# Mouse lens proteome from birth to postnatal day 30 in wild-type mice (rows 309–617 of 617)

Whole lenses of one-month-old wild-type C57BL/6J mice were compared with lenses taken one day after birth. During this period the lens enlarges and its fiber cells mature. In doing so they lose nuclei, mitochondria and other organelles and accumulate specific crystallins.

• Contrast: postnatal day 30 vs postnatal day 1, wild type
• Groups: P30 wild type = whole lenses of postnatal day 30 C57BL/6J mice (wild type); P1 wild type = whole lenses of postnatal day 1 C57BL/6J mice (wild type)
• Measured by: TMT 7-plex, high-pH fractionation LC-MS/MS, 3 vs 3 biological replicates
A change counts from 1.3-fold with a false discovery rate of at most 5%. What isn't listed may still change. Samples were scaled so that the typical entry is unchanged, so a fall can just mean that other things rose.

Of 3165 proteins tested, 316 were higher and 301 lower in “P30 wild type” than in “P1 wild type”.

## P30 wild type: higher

| Gene | Accession | Protein name | Fold | Consistent replicates |
| --- | --- | --- | --- | --- |
| Smarcc2 | Q6PDG5 | SWI/SNF complex subunit SMARCC2 | 1.7x | 3/3 |
| Fhl1 | P97447 | Four and a half LIM domains protein 1 | 1.6x | 3/3 |
| Supt6h | Q62383 | Transcription elongation factor SPT6 | 1.6x | 3/3 |
| Ivns1abp | Q920Q8 | Influenza virus NS1A-binding protein homolog | 1.6x | 3/3 |
| Ephx1 | Q9D379 | Epoxide hydrolase 1 | 1.6x | 2/2 |
| Stx6 | Q9JKK1 | Syntaxin-6 | 1.6x | 3/3 |
| Gnas | Q6R0H7 | Guanine nucleotide-binding protein G(s) subunit alpha isoforms XLas | 1.6x | 3/3 |
| Cgnl1 | Q6AW69 | Cingulin-like protein 1 | 1.6x | 3/3 |
| Ccdc22 | Q9JIG7 | Coiled-coil domain-containing protein 22 | 1.6x | 3/3 |
| Dync1i1 | O88485 | Cytoplasmic dynein 1 intermediate chain 1 | 1.6x | 3/3 |
| Cyb5r1 | Q9DB73 | NADH-cytochrome b5 reductase 1 | 1.6x | 3/3 |
| Arid1a | A2BH40 | AT-rich interactive domain-containing protein 1A | 1.6x | 3/3 |
| Capn2 | O08529 | Calpain-2 catalytic subunit | 1.6x | 3/3 |
| Dctpp1 | Q9QY93 | dCTP pyrophosphatase 1 | 1.6x | 3/3 |
| Apool | Q78IK4 | MICOS complex subunit Mic27 | 1.6x | 2/2 |
| Dynll2 | Q9D0M5 | Dynein light chain 2, cytoplasmic | 1.6x | 3/3 |
| Dpysl3 | Q62188 | Dihydropyrimidinase-related protein 3 | 1.6x | 3/3 |
| Dnajb2 | Q9QYI5 | DnaJ homolog subfamily B member 2 | 1.6x | 3/3 |
| Stoml2 | Q99JB2 | Stomatin-like protein 2, mitochondrial | 1.6x | 3/3 |
| Me1 | P06801 | NADP-dependent malic enzyme | 1.6x | 3/3 |
| Eif4a2 | P10630 | Eukaryotic initiation factor 4A-II | 1.6x | 3/3 |
| Ciao1 | Q99KN2 | Probable cytosolic iron-sulfur protein assembly protein CIAO1 | 1.6x | 3/3 |
| Tppp3 | Q9CRB6 | Tubulin polymerization-promoting protein family member 3 | 1.6x | 3/3 |
| Ddah1 | Q9CWS0 | N(G),N(G)-dimethylarginine dimethylaminohydrolase 1 | 1.6x | 3/3 |
| Triobp | Q99KW3 | TRIO and F-actin-binding protein | 1.6x | 3/3 |
| Actr1b | Q8R5C5 | Beta-centractin | 1.6x | 3/3 |
| Pcbd1/Pcbd2 | P61458 | Pterin-4-alpha-carbinolamine dehydratase | 1.6x | 3/3 |
| Lims1 | Q99JW4 | LIM and senescent cell antigen-like-containing domain protein 1 | 1.6x | 3/3 |
| Mettl1 | Q9Z120 | tRNA (guanine-N(7)-)-methyltransferase | 1.6x | 3/3 |
| Mettl26 | Q9DCS2 | Methyltransferase-like 26 | 1.6x | 3/3 |
| Enoph1 | Q8BGB7 | Enolase-phosphatase E1 | 1.6x | 3/3 |
| Atg3 | Q9CPX6 | Ubiquitin-like-conjugating enzyme ATG3 | 1.6x | 3/3 |
| Dohh | Q99LN9 | Deoxyhypusine hydroxylase | 1.6x | 3/3 |
| Ik | Q9Z1M8 | Protein Red | 1.6x | 3/3 |
| Palld | Q9ET54 | Palladin | 1.6x | 3/3 |
| Arpc1b | Q9WV32 | Actin-related protein 2/3 complex subunit 1B | 1.6x | 3/3 |
| Ubxn1 | Q922Y1 | UBX domain-containing protein 1 | 1.5x | 3/3 |
| Crybb3 | Q9JJU9 | Beta-crystallin B3 | 1.5x | 3/3 |
| Dnmt1 | P13864 | DNA (cytosine-5)-methyltransferase 1 | 1.5x | 3/3 |
| Uap1l1 | Q3TW96 | UDP-N-acetylhexosamine pyrophosphorylase-like protein 1 | 1.5x | 3/3 |
| Dcaf7 | P61963 | DDB1- and CUL4-associated factor 7 | 1.5x | 2/2 |
| Fam107b | Q3TGF2 | Protein FAM107B | 1.5x | 3/3 |
| Otulin | Q3UCV8 | Ubiquitin thioesterase otulin | 1.5x | 3/3 |
| Sirt2 | Q8VDQ8 | NAD-dependent protein deacetylase sirtuin-2 | 1.5x | 3/3 |
| Anxa7 | Q07076 | Annexin A7 | 1.5x | 3/3 |
| Clip2 | Q9Z0H8 | CAP-Gly domain-containing linker protein 2 | 1.5x | 3/3 |
| Cdk4 | P30285 | Cyclin-dependent kinase 4 | 1.5x | 3/3 |
| Guk1 | Q64520 | Guanylate kinase | 1.5x | 3/3 |
| Col4a1 | P02463 | Collagen alpha-1(IV) chain | 1.5x | 3/3 |
| Ndufa13 | Q9ERS2 | NADH dehydrogenase [ubiquinone] 1 alpha subcomplex subunit 13 | 1.5x | 3/3 |
| Lsm6 | P62313 | U6 snRNA-associated Sm-like protein LSm6 | 1.5x | 3/3 |
| Sod2 | P09671 | Superoxide dismutase [Mn], mitochondrial | 1.5x | 3/3 |
| Cyb5a | P56395 | Cytochrome b5 | 1.5x | 3/3 |
| Ado | Q6PDY2 | 2-aminoethanethiol dioxygenase | 1.5x | 3/3 |
| Pgp | Q8CHP8 | Glycerol-3-phosphate phosphatase | 1.5x | 3/3 |
| Snta1 | Q61234 | Alpha-1-syntrophin | 1.5x | 3/3 |
| Hmgn5 | Q9JL35 | High mobility group nucleosome-binding domain-containing protein 5 | 1.5x | 3/3 |
| Sptb | P15508 | Spectrin beta chain, erythrocytic | 1.5x | 3/3 |
| Ndufb6 | Q3UIU2 | NADH dehydrogenase [ubiquinone] 1 beta subcomplex subunit 6 | 1.5x | 3/3 |
| Flot2 | Q60634 | Flotillin-2 | 1.5x | 3/3 |
| Epm2aip1 | Q8VEH5 | EPM2A-interacting protein 1 | 1.5x | 3/3 |
| Dtd2 | Q8BHA3 | D-aminoacyl-tRNA deacylase 2 | 1.5x | 3/3 |
| Mtpn | P62774 | Myotrophin | 1.5x | 3/3 |
| Alad | P10518 | Delta-aminolevulinic acid dehydratase | 1.5x | 3/3 |
| Tpm1 | P58771 | Tropomyosin alpha-1 chain | 1.5x | 3/3 |
| Folr1 | P35846 | Folate receptor alpha | 1.5x | 3/3 |
| Ppp1r1a | Q9ERT9 | Protein phosphatase 1 regulatory subunit 1A | 1.5x | 3/3 |
| Uba52/Rps27a/Ubc | P62984 | Ubiquitin-ribosomal protein eL40 fusion protein | 1.5x | 2/2 |
| Man2c1 | Q91W89 | Alpha-mannosidase 2C1 | 1.5x | 3/3 |
| Hspa1b | P17879 | Heat shock 70 kDa protein 1B | 1.5x | 3/3 |
| Gstm5/Gstm1/Gstm2/… | P48774 | Glutathione S-transferase Mu 5 | 1.5x | 3/3 |
| Cat | P24270 | Catalase | 1.5x | 3/3 |
| Stx7 | O70439 | Syntaxin-7 | 1.5x | 3/3 |
| Ablim1 | Q8K4G5 | Actin-binding LIM protein 1 | 1.5x | 3/3 |
| Bag1 | Q60739 | BAG family molecular chaperone regulator 1 | 1.5x | 3/3 |
| Dda1 | Q9D9Z5 | DET1- and DDB1-associated protein 1 | 1.5x | 3/3 |
| H2ax | P27661 | Histone H2AX | 1.5x | 3/3 |
| Nek9 | Q8K1R7 | Serine/threonine-protein kinase Nek9 | 1.5x | 3/3 |
| Fxr2 | Q9WVR4 | RNA-binding protein FXR2 | 1.5x | 3/3 |
| Pcbd2 | Q9CZL5 | Pterin-4-alpha-carbinolamine dehydratase 2 | 1.5x | 3/3 |
| Pakap | O54931 | PALM2-AKAP2 fusion protein | 1.5x | 3/3 |
| Ubqln4/Ubqln1/Ubqln2 | Q99NB8 | Ubiquilin-4 | 1.5x | 3/3 |
| Scrn2 | Q8VCA8 | Secernin-2 | 1.5x | 3/3 |
| Tubb3/Tubb6 | Q9ERD7 | Tubulin beta-3 chain | 1.5x | 3/3 |
| Gstz1 | Q9WVL0 | Maleylacetoacetate isomerase | 1.5x | 3/3 |
| Rnpep | Q8VCT3 | Aminopeptidase B | 1.4x | 3/3 |
| Lsm8 | Q6ZWM4 | U6 snRNA-associated Sm-like protein LSm8 | 1.4x | 3/3 |
| Blvrb | Q923D2 | Flavin reductase (NADPH) | 1.4x | 3/3 |
| Rab5a | Q9CQD1 | Ras-related protein Rab-5A | 1.4x | 3/3 |
| Nes | Q6P5H2 | Nestin | 1.4x | 3/3 |
| Gabarapl2/Gabarapl1 | P60521 | Gamma-aminobutyric acid receptor-associated protein-like 2 | 1.4x | 2/2 |
| Prmt7 | Q922X9 | Protein arginine N-methyltransferase 7 | 1.4x | 3/3 |
| Wasf2 | Q8BH43 | Actin-binding protein WASF2 | 1.4x | 3/3 |
| Igfbp7 | Q61581 | Insulin-like growth factor-binding protein 7 | 1.4x | 3/3 |
| Cndp2 | Q9D1A2 | Cytosolic non-specific dipeptidase | 1.4x | 3/3 |
| Rnh1 | Q91VI7 | Ribonuclease inhibitor | 1.4x | 3/3 |
| Arfgap1 | Q9EPJ9 | ADP-ribosylation factor GTPase-activating protein 1 | 1.4x | 3/3 |
| Eefsec | Q9JHW4 | Selenocysteine-specific elongation factor | 1.4x | 3/3 |
| Usp9x | P70398 | Ubiquitin carboxyl-terminal hydrolase 9X | 1.4x | 3/3 |
| Capns1 | O88456 | Calpain small subunit 1 | 1.4x | 3/3 |
| Palm/Pakap | Q9Z0P4 | Paralemmin-1 | 1.4x | 3/3 |
| Hspg2 | Q05793 | Basement membrane-specific heparan sulfate proteoglycan core protein | 1.4x | 3/3 |
| Crybb1 | Q9WVJ5 | Beta-crystallin B1 | 1.4x | 3/3 |
| Ash2l | Q91X20 | Set1/Ash2 histone methyltransferase complex subunit ASH2 | 1.4x | 3/3 |
| Purb | O35295 | Transcriptional regulator protein Pur-beta | 1.4x | 3/3 |
| Maged1 | Q9QYH6 | Melanoma-associated antigen D1 | 1.4x | 3/3 |
| Ogt | Q8CGY8 | UDP-N-acetylglucosamine--peptide N-acetylglucosaminyltransferase 110 kDa subunit | 1.4x | 3/3 |
| Msh2 | P43247 | DNA mismatch repair protein Msh2 | 1.4x | 3/3 |
| Sorbs1 | Q62417 | Sorbin and SH3 domain-containing protein 1 | 1.4x | 3/3 |
| Uba3 | Q8C878 | NEDD8-activating enzyme E1 catalytic subunit | 1.4x | 3/3 |
| Tagln2 | Q9WVA4 | Transgelin-2 | 1.4x | 3/3 |
| Aldh4a1 | Q8CHT0 | Delta-1-pyrroline-5-carboxylate dehydrogenase, mitochondrial | 1.4x | 3/3 |
| Enah | Q03173 | Protein enabled homolog | 1.4x | 3/3 |
| Gsta4 | P24472 | Glutathione S-transferase A4 | 1.4x | 3/3 |
| Rbm26 | Q6NZN0 | RNA-binding protein 26 | 1.4x | 3/3 |
| Gclm | O09172 | Glutamate--cysteine ligase regulatory subunit | 1.4x | 3/3 |
| Ap2s1 | P62743 | AP-2 complex subunit sigma | 1.4x | 3/3 |
| Cryz | P47199 | Quinone oxidoreductase | 1.4x | 3/3 |
| Pebp1 | P70296 | Phosphatidylethanolamine-binding protein 1 | 1.4x | 3/3 |
| Npepps | Q11011 | Puromycin-sensitive aminopeptidase | 1.4x | 3/3 |
| Hebp2 | Q9WU63 | Heme-binding protein 2 | 1.4x | 3/3 |
| Ptpn11 | P35235 | Tyrosine-protein phosphatase non-receptor type 11 | 1.4x | 3/3 |
| Stmn1 | P54227 | Stathmin | 1.4x | 3/3 |
| Rras/Rras2 | P10833 | Ras-related protein R-Ras | 1.4x | 3/3 |
| Flot1 | O08917 | Flotillin-1 | 1.4x | 3/3 |
| Tom1 | O88746 | Target of Myb1 membrane trafficking protein | 1.4x | 3/3 |
| Akr1b1 | P45376 | Aldo-keto reductase family 1 member B1 | 1.4x | 3/3 |
| Hint1 | P70349 | Adenosine 5'-monophosphoramidase HINT1 | 1.4x | 3/3 |
| Gfpt1 | P47856 | Glutamine--fructose-6-phosphate aminotransferase [isomerizing] 1 | 1.4x | 3/3 |
| Numa1 | E9Q7G0 | Nuclear mitotic apparatus protein 1 | 1.4x | 3/3 |
| Glo1 | Q9CPU0 | Lactoylglutathione lyase | 1.4x | 3/3 |
| Cyfip2 | Q5SQX6 | Cytoplasmic FMR1-interacting protein 2 | 1.4x | 3/3 |
| Cops5 | O35864 | COP9 signalosome complex subunit 5 | 1.4x | 3/3 |
| Psmd9 | Q9CR00 | 26S proteasome non-ATPase regulatory subunit 9 | 1.4x | 3/3 |
| RO60 | O08848 | RNA-binding protein Ro60 | 1.4x | 3/3 |
| Dync1h1 | Q9JHU4 | Cytoplasmic dynein 1 heavy chain 1 | 1.4x | 3/3 |
| Prdx6 | O08709 | Peroxiredoxin-6 | 1.4x | 3/3 |
| Qdpr | Q8BVI4 | Dihydropteridine reductase | 1.4x | 3/3 |
| H4c1 | P62806 | Histone H4 | 1.3x | 3/3 |
| Dynlrb1 | P62627 | Dynein light chain roadblock-type 1 | 1.3x | 3/3 |
| Psmb5 | O55234 | Proteasome subunit beta type-5 | 1.3x | 3/3 |
| Gpx4 | O70325 | Phospholipid hydroperoxide glutathione peroxidase GPX4 | 1.3x | 3/3 |
| Eps15l1 | Q60902 | Epidermal growth factor receptor substrate 15-like 1 | 1.3x | 3/3 |
| Timm13 | P62075 | Mitochondrial import inner membrane translocase subunit Tim13 | 1.3x | 3/3 |
| Akr1a1 | Q9JII6 | Aldo-keto reductase family 1 member A1 | 1.3x | 3/3 |
| Pea15 | Q62048 | Astrocytic phosphoprotein PEA-15 | 1.3x | 3/3 |
| Xpo7 | Q9EPK7 | Exportin-7 | 1.3x | 3/3 |
| Atp6v1a | P50516 | V-type proton ATPase catalytic subunit A | 1.3x | 3/3 |
| Psmb6 | Q60692 | Proteasome subunit beta type-6 | 1.3x | 3/3 |
| Rps27a | P62983 | Ubiquitin-ribosomal protein eS31 fusion protein | 1.3x | 3/3 |
| Gnb2 | P62880 | Guanine nucleotide-binding protein G(I)/G(S)/G(T) subunit beta-2 | 1.3x | 3/3 |
| Kif5b | Q61768 | Kinesin-1 heavy chain | 1.3x | 3/3 |
| Spr | Q64105 | Sepiapterin reductase | 1.3x | 3/3 |
| Mcm3 | P25206 | DNA replication licensing factor MCM3 | 1.3x | 3/3 |
| Cyrib | Q921M7 | CYFIP-related Rac1 interactor B | 1.3x | 3/3 |
| Memo1 | Q91VH6 | Protein MEMO1 | 1.3x | 3/3 |
| Hagh | Q99KB8 | Hydroxyacylglutathione hydrolase, mitochondrial | 1.3x | 3/3 |
| Scrn1 | Q9CZC8 | Secernin-1 | 1.3x | 3/3 |
| Gnb1/Gnb2 | P62874 | Guanine nucleotide-binding protein G(I)/G(S)/G(T) subunit beta-1 | 1.3x | 3/3 |
| Blvra | Q9CY64 | Biliverdin reductase A | 1.3x | 3/3 |
| H2ac20/H2ac21/H2ac8/… | Q64523 | Histone H2A type 2-C | 1.3x | 3/3 |
| Acadm | P45952 | Medium-chain specific acyl-CoA dehydrogenase, mitochondrial | 1.3x | 3/3 |

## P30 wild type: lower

| Gene | Protein id | Description | Fold | Consistent replicates |
| --- | --- | --- | --- | --- |
| Lman2 | Q9DBH5 | Vesicular integral-membrane protein VIP36 | 1.5x | 3/3 |
| Ndufa4 | Q62425 | Cytochrome c oxidase subunit NDUFA4 | 1.5x | 3/3 |
| Rps24 | P62849 | Small ribosomal subunit protein eS24 | 1.5x | 3/3 |
| Adrm1 | Q9JKV1 | Proteasomal ubiquitin receptor ADRM1 | 1.5x | 3/3 |
| Tpt1 | P63028 | Translationally-controlled tumor protein | 1.5x | 3/3 |
| Marcksl1 | P28667 | MARCKS-related protein | 1.5x | 3/3 |
| Hnrnpab | Q99020 | Heterogeneous nuclear ribonucleoprotein A/B | 1.5x | 3/3 |
| Rpl27 | P61358 | Large ribosomal subunit protein eL27 | 1.5x | 3/3 |
| Pa2g4/Cetn3 | P50580 | Proliferation-associated protein 2G4 | 1.5x | 3/3 |
| Atp5f1c/Tln1 | Q91VR2 | ATP synthase F(1) complex subunit gamma, mitochondrial | 1.5x | 3/3 |
| Bcl2l13 | P59017 | Bcl-2-like protein 13 | 1.5x | 3/3 |
| Rpl12 | P35979 | Large ribosomal subunit protein uL11 | 1.5x | 3/3 |
| Cox6b1 | P56391 | Cytochrome c oxidase subunit 6B1 | 1.5x | 3/3 |
| Ero1a | Q8R180 | ERO1-like protein alpha | 1.5x | 3/3 |
| Ndufa7 | Q9Z1P6 | NADH dehydrogenase [ubiquinone] 1 alpha subcomplex subunit 7 | 1.5x | 3/3 |
| Rdx/Msn/Ezr | P26043 | Radixin | 1.5x | 3/3 |
| Idh1/Idh2 | O88844 | Isocitrate dehydrogenase [NADP] cytoplasmic | 1.5x | 3/3 |
| Srsf6 | Q3TWW8 | Serine/arginine-rich splicing factor 6 | 1.5x | 3/3 |
| Tomm70 | Q9CZW5 | Mitochondrial import receptor subunit TOM70 | 1.5x | 3/3 |
| Psap | Q61207 | Prosaposin | 1.5x | 3/3 |
| Bzw2/Bzw1 | Q91VK1 | eIF5-mimic protein 1 | 1.5x | 3/3 |
| Rwdd1 | Q9CQK7 | RWD domain-containing protein 1 | 1.5x | 3/3 |
| Anp32b/Anp32a | Q9EST5 | Acidic leucine-rich nuclear phosphoprotein 32 family member B | 1.5x | 3/3 |
| Glrx5 | Q80Y14 | Glutaredoxin-related protein 5, mitochondrial | 1.5x | 3/3 |
| Lrrc59 | Q922Q8 | Leucine-rich repeat-containing protein 59 | 1.5x | 3/3 |
| Snrpa | Q62189 | U1 small nuclear ribonucleoprotein A | 1.5x | 3/3 |
| Uqcrq | Q9CQ69 | Cytochrome b-c1 complex subunit 8 | 1.5x | 3/3 |
| Ubl5 | Q9EPV8 | Ubiquitin-like protein 5 | 1.5x | 3/3 |
| Galnt2 | Q6PB93 | Polypeptide N-acetylgalactosaminyltransferase 2 | 1.5x | 3/3 |
| Por | P37040 | NADPH--cytochrome P450 reductase | 1.5x | 3/3 |
| Hnrnpd | Q60668 | Heterogeneous nuclear ribonucleoprotein D0 | 1.5x | 3/3 |
| Clta | O08585 | Clathrin light chain A | 1.5x | 3/3 |
| Rpl4 | Q9D8E6 | Large ribosomal subunit protein uL4 | 1.5x | 3/3 |
| Gls | D3Z7P3 | Glutaminase kidney isoform, mitochondrial | 1.5x | 3/3 |
| Comt | O88587 | Catechol O-methyltransferase | 1.5x | 3/3 |
| Hnrnpf | Q9Z2X1 | Heterogeneous nuclear ribonucleoprotein F | 1.5x | 3/3 |
| Aldoa | P05064 | Fructose-bisphosphate aldolase A | 1.5x | 3/3 |
| Rpsa | P14206 | Small ribosomal subunit protein uS2 | 1.5x | 3/3 |
| Zc3h15 | Q3TIV5 | Zinc finger CCCH domain-containing protein 15 | 1.5x | 3/3 |
| Lin7c/Lin7a | O88952 | Protein lin-7 homolog C | 1.5x | 3/3 |
| Tmed2 | Q9R0Q3 | Transmembrane emp24 domain-containing protein 2 | 1.5x | 3/3 |
| Ndufv1 | Q91YT0 | NADH dehydrogenase [ubiquinone] flavoprotein 1, mitochondrial | 1.4x | 3/3 |
| Suclg1 | Q9WUM5 | Succinate--CoA ligase [ADP/GDP-forming] subunit alpha, mitochondrial | 1.4x | 3/3 |
| Snrpg | P62309 | Small nuclear ribonucleoprotein G | 1.4x | 3/3 |
| Scp2 | P32020 | Sterol carrier protein 2 | 1.4x | 3/3 |
| Rcn3 | Q8BH97 | Reticulocalbin-3 | 1.4x | 3/3 |
| Drg1 | P32233 | Developmentally-regulated GTP-binding protein 1 | 1.4x | 3/3 |
| Atp5pb | Q9CQQ7 | ATP synthase peripheral stalk subunit b, mitochondrial | 1.4x | 3/3 |
| Lrrc47 | Q505F5 | Leucine-rich repeat-containing protein 47 | 1.4x | 3/3 |
| Vta1 | Q9CR26 | Vacuolar protein sorting-associated protein VTA1 homolog | 1.4x | 3/3 |
| Rpl23 | P62830 | Large ribosomal subunit protein uL14 | 1.4x | 3/3 |
| Ranbp1 | P34022 | Ran-specific GTPase-activating protein | 1.4x | 3/3 |
| Rps15a | P62245 | Small ribosomal subunit protein uS8 | 1.4x | 3/3 |
| Srsf4/Srsf6/Srsf5 | Q8VE97 | Serine/arginine-rich splicing factor 4 | 1.4x | 3/3 |
| Rpl29 | P47915 | Large ribosomal subunit protein eL29 | 1.4x | 3/3 |
| Tmem245 | B1AZA5 | Transmembrane protein 245 | 1.4x | 3/3 |
| Hspe1 | Q64433 | 10 kDa heat shock protein, mitochondrial | 1.4x | 3/3 |
| Eny2 | Q9JIX0 | Transcription and mRNA export factor ENY2 | 1.4x | 3/3 |
| Mpdu1 | Q9R0Q9 | Mannose-P-dolichol utilization defect 1 protein | 1.4x | 3/3 |
| Suclg2 | Q9Z2I8 | Succinate--CoA ligase [GDP-forming] subunit beta, mitochondrial | 1.4x | 3/3 |
| Srp14 | P16254 | Signal recognition particle 14 kDa protein | 1.4x | 3/3 |
| Uqcrh | P99028 | Cytochrome b-c1 complex subunit 6, mitochondrial | 1.4x | 3/3 |
| Rplp0 | P14869 | Large ribosomal subunit protein uL10 | 1.4x | 3/3 |
| Rps3 | P62908 | Small ribosomal subunit protein uS3 | 1.4x | 3/3 |
| Pdia4 | P08003 | Protein disulfide-isomerase A4 | 1.4x | 3/3 |
| Uqcrc2 | Q9DB77 | Cytochrome b-c1 complex subunit 2, mitochondrial | 1.4x | 3/3 |
| Rpl26 | P61255 | Large ribosomal subunit protein uL24 | 1.4x | 3/3 |
| Ubap2l | Q80X50 | Ubiquitin-associated protein 2-like | 1.4x | 3/3 |
| Fkbp2 | P45878 | Peptidyl-prolyl cis-trans isomerase FKBP2 | 1.4x | 3/3 |
| Srsf5 | O35326 | Serine/arginine-rich splicing factor 5 | 1.4x | 3/3 |
| Adprh | P54923 | ADP-ribosylhydrolase ARH1 | 1.4x | 3/3 |
| Rps17 | P63276 | Small ribosomal subunit protein eS17 | 1.4x | 3/3 |
| Idi1 | P58044 | Isopentenyl-diphosphate Delta-isomerase 1 | 1.4x | 3/3 |
| Rtn3 | Q9ES97 | Reticulon-3 | 1.4x | 3/3 |
| Tmx3 | Q8BXZ1 | Protein disulfide-isomerase TMX3 | 1.4x | 3/3 |
| Cs | Q9CZU6 | Citrate synthase, mitochondrial | 1.4x | 3/3 |
| Mecr | Q9DCS3 | Enoyl-[acyl-carrier-protein] reductase, mitochondrial | 1.4x | 3/3 |
| Hnrnpa1 | P49312 | Heterogeneous nuclear ribonucleoprotein A1 | 1.4x | 3/3 |
| Rpl19/Rpl35 | P84099 | Large ribosomal subunit protein eL19 | 1.4x | 3/3 |
| Pdcd4 | Q61823 | Programmed cell death protein 4 | 1.4x | 3/3 |
| Rbm3 | O89086 | RNA-binding protein 3 | 1.4x | 3/3 |
| Agfg1 | Q8K2K6 | Arf-GAP domain and FG repeat-containing protein 1 | 1.4x | 3/3 |
| Serbp1 | Q9CY58 | SERPINE1 mRNA-binding protein 1 | 1.4x | 3/3 |
| Rpl37 | Q9D823 | Large ribosomal subunit protein eL37 | 1.4x | 3/3 |
| Prmt1 | Q9JIF0 | Protein arginine N-methyltransferase 1 | 1.4x | 3/3 |
| Aars1 | Q8BGQ7 | Alanine--tRNA ligase, cytoplasmic | 1.4x | 3/3 |
| Npc2 | Q9Z0J0 | NPC intracellular cholesterol transporter 2 | 1.4x | 3/3 |
| Echs1 | Q8BH95 | Enoyl-CoA hydratase, mitochondrial | 1.4x | 3/3 |
| Hadha | Q8BMS1 | Trifunctional enzyme subunit alpha, mitochondrial | 1.4x | 3/3 |
| Nucks1 | Q80XU3 | Nuclear ubiquitous casein and cyclin-dependent kinase substrate 1 | 1.4x | 3/3 |
| Fkbp9 | Q9Z247 | Peptidyl-prolyl cis-trans isomerase FKBP9 | 1.4x | 3/3 |
| Gusb | P12265 | Beta-glucuronidase | 1.4x | 3/3 |
| Hspa4 | Q61316 | Heat shock 70 kDa protein 4 | 1.4x | 3/3 |
| Rps11 | P62281 | Small ribosomal subunit protein uS17 | 1.4x | 3/3 |
| Puf60 | Q3UEB3 | Poly(U)-binding-splicing factor PUF60 | 1.4x | 3/3 |
| Serpinh1 | P19324 | Serpin H1 | 1.4x | 3/3 |
| Ybx1 | P62960 | Y-box-binding protein 1 | 1.4x | 3/3 |
| Rpl7a | P12970 | Large ribosomal subunit protein eL8 | 1.4x | 3/3 |
| Fkbp3 | Q62446 | Peptidyl-prolyl cis-trans isomerase FKBP3 | 1.4x | 3/3 |
| Pcbp2/Pcbp4/Pcbp1/… | Q61990 | Poly(rC)-binding protein 2 | 1.4x | 3/3 |
| Adk | P55264 | Adenosine kinase | 1.4x | 3/3 |
| Ufd1 | P70362 | Ubiquitin recognition factor in ER-associated degradation protein 1 | 1.3x | 3/3 |
| Sec31a | Q3UPL0 | Protein transport protein Sec31A | 1.3x | 3/3 |
| Chid1 | Q922Q9 | Chitinase domain-containing protein 1 | 1.3x | 3/3 |
| Snrpc | Q62241 | U1 small nuclear ribonucleoprotein C | 1.3x | 3/3 |
| Mif | P34884 | Macrophage migration inhibitory factor | 1.3x | 3/3 |
| Atp5po | Q9DB20 | ATP synthase peripheral stalk subunit OSCP, mitochondrial | 1.3x | 3/3 |
| P4ha1 | Q60715 | Prolyl 4-hydroxylase subunit alpha-1 | 1.3x | 3/3 |
| Rps14 | P62264 | Small ribosomal subunit protein uS11 | 1.3x | 3/3 |
| Epb41l2 | O70318 | Band 4.1-like protein 2 | 1.3x | 3/3 |
| Optn | Q8K3K8 | Optineurin | 1.3x | 3/3 |
| Gfap/Krt79/Krt76/… | P03995 | Glial fibrillary acidic protein | 1.3x | 3/3 |
| Tmem40 | Q4FJU9 | Transmembrane protein 40 | 1.3x | 3/3 |
| Pcbp1 | P60335 | Poly(rC)-binding protein 1 | 1.3x | 3/3 |
| Hspa9 | P38647 | Stress-70 protein, mitochondrial | 1.3x | 3/3 |
| Snd1 | Q78PY7 | Staphylococcal nuclease domain-containing protein 1 | 1.3x | 3/3 |
| Rpl18a | P62717 | Large ribosomal subunit protein eL20 | 1.3x | 3/3 |
| Trim28 | Q62318 | Transcription intermediary factor 1-beta | 1.3x | 3/3 |
| Fubp1 | Q91WJ8 | Far upstream element-binding protein 1 | 1.3x | 3/3 |
| Dlst | Q9D2G2 | Dihydrolipoyllysine-residue succinyltransferase component of 2-oxoglutarate dehydrogenase complex, mitochondrial | 1.3x | 3/3 |
| Calm2 | P0DP27 | Calmodulin-2 | 1.3x | 3/3 |
| Mthfd1l | Q3V3R1 | Monofunctional C1-tetrahydrofolate synthase, mitochondrial | 1.3x | 3/3 |
| Herc4 | Q6PAV2 | Probable E3 ubiquitin-protein ligase HERC4 | 1.3x | 3/3 |
| Rpl13a | P19253 | Large ribosomal subunit protein uL13 | 1.3x | 3/3 |
| Nt5c2 | Q3V1L4 | Cytosolic purine 5'-nucleotidase | 1.3x | 3/3 |
| Luc7l2 | Q7TNC4 | Putative RNA-binding protein Luc7-like 2 | 1.3x | 3/3 |
| Hsp90aa1/Hsp90ab1 | P07901 | Heat shock protein HSP 90-alpha | 1.3x | 3/3 |
| Hspa5/Hspa8/Hspa1b/… | P20029 | Endoplasmic reticulum chaperone BiP | 1.3x | 3/3 |
| Fxr1 | Q61584 | RNA-binding protein FXR1 | 1.3x | 3/3 |
| Rps9 | Q6ZWN5 | Small ribosomal subunit protein uS4 | 1.3x | 3/3 |
| Tsc22d1/Tsc22d4/Tsc22d3 | P62500 | TSC22 domain family protein 1 | 1.3x | 3/3 |
| Txnrd1 | Q9JMH6 | Thioredoxin reductase 1, cytoplasmic | 1.3x | 3/3 |
| Myl6 | Q60605 | Myosin light polypeptide 6 | 1.3x | 3/3 |
| Fkbp4 | P30416 | Peptidyl-prolyl cis-trans isomerase FKBP4 | 1.3x | 3/3 |
| Rpl10a | P53026 | Large ribosomal subunit protein uL1 | 1.3x | 3/3 |
| Stk26/Stk24 | Q99JT2 | Serine/threonine-protein kinase 26 | 1.3x | 3/3 |
| Rps6 | P62754 | Small ribosomal subunit protein eS6 | 1.3x | 3/3 |
| Pcna | P17918 | Proliferating cell nuclear antigen | 1.3x | 3/3 |
| Mavs | Q8VCF0 | Mitochondrial antiviral-signaling protein | 1.3x | 3/3 |
| Tubal3/Tuba1a/Tuba4a | Q3UX10 | Tubulin alpha chain-like 3 | 1.3x | 3/3 |
| Eef2 | P58252 | Elongation factor 2 | 1.3x | 3/3 |
| Bola2 | Q8BGS2 | BolA-like protein 2 | 1.3x | 3/3 |
| Smap | Q9R0P4 | Small acidic protein | 1.3x | 3/3 |
| Rpl34 | Q9D1R9 | Large ribosomal subunit protein eL34 | 1.3x | 3/3 |
| Snrpd3 | P62320 | Small nuclear ribonucleoprotein Sm D3 | 1.3x | 3/3 |
| Acat1 | Q8QZT1 | Acetyl-CoA acetyltransferase, mitochondrial | 1.3x | 3/3 |
| Atp2a2 | O55143 | Sarcoplasmic/endoplasmic reticulum calcium ATPase 2 | 1.3x | 3/3 |